Phenylalanine-4-hydroxylase (PAH) in Homo sapiens

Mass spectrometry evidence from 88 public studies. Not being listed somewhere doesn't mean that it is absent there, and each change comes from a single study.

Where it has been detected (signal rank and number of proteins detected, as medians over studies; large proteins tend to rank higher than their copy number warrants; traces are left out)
- liver [#310 of 4700 (21 studies, middle half 220 to 580)]
- primary hepatocytes [#320 of 4900 (3 studies, 250 to 460)]
- kidney tubulointerstitium [#410 of 6800 (1 study)]
- liver microtissues [#180 of 1300 (1 study)]
- hepatocytes [#330 of 3500 (7 studies, 230 to 510)]
- kidney tubules [#400 of 5000 (1 study)]
- liver spheroids [#360 of 3700 (2 studies, 260 to 460)]
- hepatocyte spheroids [#360 of 3200 (3 studies, 300 to 520)]
- HepG2 cells [#920 of 6400 (18 studies, middle half 620 to 1400)]
- bile [#530 of 2000 (2 studies, 360 to 700)]
- kidney [#660 of 3100 (8 studies, middle half 520 to 910)]
- HepAD38 cells [#800 of 4400 (1 study)]
- kidney cortex [#910 of 4600 (2 studies, 890 to 920)]
- VL-17A cells [#1000 of 6100 (1 study)]
- glomeruli [#810 of 3400 (2 studies, 300 to 1300)]
- tubulointerstitium [#520 of 1300 (1 study)]
- metastatic pancreatic ductal adenocarcinoma tumor [#1400 of 7000 (1 study)]
- Huh7 cells [#1900 of 7900 (6 studies, 980 to 2500)]
- Huh7 cells (Homo sapiens with Severe acute respiratory syndrome coronavirus 2) [#2200 of 7600 (1 study)]
- 3D bone model [#1600 of 3300 (1 study)]
- Huh7 cells (Homo sapiens with SARS coronavirus) [#2500 of 6500 (1 study)]
- C3A cells [#1900 of 3400 (1 study)]
- Hep3B2.1-7 cells [#2800 of 6600 (1 study)]
- Huh7 cells (Homo sapiens with MERS coronavirus) [#3200 of 6900 (1 study)]
- 293T cells [#3400 of 7600 (1 study)]
- 293T cells (Homo sapiens with Severe acute respiratory syndrome coronavirus 2) [#3400 of 7600 (1 study)]
- 22Rv1 cells [#3600 of 5200 (1 study)]
- liver metastasis [#4400 of 7000 (1 study)]
- SNU-423 cells [#4400 of 6600 (1 study)]
- adrenal gland [#4300 of 6300 (1 study)]
- MDA-MB-468 cells [#6100 of 11000 (1 study)]
- NCI-H660 cells [#6200 of 9500 (1 study)]

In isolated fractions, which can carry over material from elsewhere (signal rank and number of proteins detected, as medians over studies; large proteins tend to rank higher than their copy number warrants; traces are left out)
- liver, microsomes [#420 of 3800 (1 study)]
- liver, low-speed pellet [#430 of 3600 (1 study)]
- PANC-1 cells, extracellular vesicles [#440 of 2500 (1 study)]

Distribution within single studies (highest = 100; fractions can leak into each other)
- hepatocytes 100, Kupffer cells 5
- COG-LL-394h cells 100, SUP-B15 cells 85, ALL-PO cells 78, MHH-CALL-4 cells 59, down to MOLT-14 cells 4
- PLC/PRF/5 cells 100, Hep3B cells 19, Huh7 cells 18, HepG2 cells 11, down to SNU-387 cells 1
- HepG2 cells 100, K562 cells 1, U2OS cells 1, Jurkat cells 1, down to MCF7 cells 1
- PLC/PRF/5 cells 100, Hep3B cells 19, Huh7 cells 18, HepG2 cells 11, down to PH5CH-LTm cells 1

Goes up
- 3D culture vs 2D culture [human C3A hepatocellular carcinoma cells]: 1.6-fold (n=3)
- hepatocellular carcinoma vs intrahepatic cholangiocarcinoma on normal liver [fresh-frozen tumour tissue from patients with liver or bile duct cancers]: 2.4-fold (n=6)

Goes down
- ancestral SARS-CoV-2 (3 days) vs UV-inactivated ancestral virus [human Calu-3 lung adenocarcinoma cells]: 2.2-fold (n=3)
- ancestral SARS-CoV-2 (3 days) vs not infected [human Calu-3 lung adenocarcinoma cells]: 2.2-fold (n=3)
- alpha variant SARS-CoV-2 (3 days) vs not infected [human Calu-3 lung adenocarcinoma cells]: 2.5-fold (n=3)
- ancestral SARS-CoV-2 (7 days) vs UV-inactivated ancestral virus [human Calu-3 lung adenocarcinoma cells]: 2-fold (n=3); this study has 2 more such comparisons
- MERS-CoV infection (24 h) vs mock [human Huh7 hepatoma cells]: 1.5-fold (n=3)
- SARS-CoV infection (24 h) vs mock [human Huh7 hepatoma cells]: 1.5-fold (n=3)
- 10 mM FAC with copper vs untreated [human Huh7 hepatoma cells]: 1.6-fold (n=4)
- Zika virus infection vs mock, in empty-vector control cells [human Huh7.5 hepatoma cells transduced with lentivirus]: 12-fold (n=4)
- dengue virus 2 infection vs mock, in empty-vector control cells [human Huh7.5 hepatoma cells transduced with lentivirus]: 2.8-fold (n=5)
- chromophobe renal cell carcinoma tumour vs adjacent healthy kidney tissue [adjacent non-tumour kidney tissue from patients with chromophobe renal cell carcinoma]: quantified only in healthy kidney (n=10)
- hepatocellular carcinoma tumor vs adjacent non-tumor tissue [liver tissue from patients with hepatocellular carcinoma]: 8-fold (n=124)
- hepatocellular carcinoma tumor vs matched adjacent non-tumor tissue [liver tissue of hepatocellular carcinoma patients]: 7.9-fold (n=8)
- lymphocyte-rich hepatocellular carcinoma vs adjacent normal tissue [formalin-fixed paraffin-embedded liver tissue from patients with hepatocellular carcinoma]: 3.4-fold (n=13)
- hepatocellular carcinoma tumor vs adjacent non-tumorous liver [immune cell-depleted cell pellets (tumor, hepatocyte and stromal cells) from liver tissue of patients with hepatocellular carcinoma]: 5.2-fold (n=29)
- severe alcohol-related hepatitis vs healthy liver [RIPA-soluble protein fraction of human liver tissue]: 1.8-fold (n=11)
- 100 mM ethanol for 48 h vs untreated [human VL-17A cells (HepG2 derivative overexpressing alcohol dehydrogenase and CYP2E1)]: 2.2-fold (n=5)

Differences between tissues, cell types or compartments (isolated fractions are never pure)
- hepatic stellate cells vs hepatocytes [Homo sapiens]: quantified only in Hepatocytes (n=3)
- HepG2 cells vs PH5CH hepatocytes [Homo sapiens]: 38-fold higher (n=3)
- liver sinusoidal endothelial cells vs hepatocytes [Homo sapiens]: quantified only in Hepatocytes (n=3)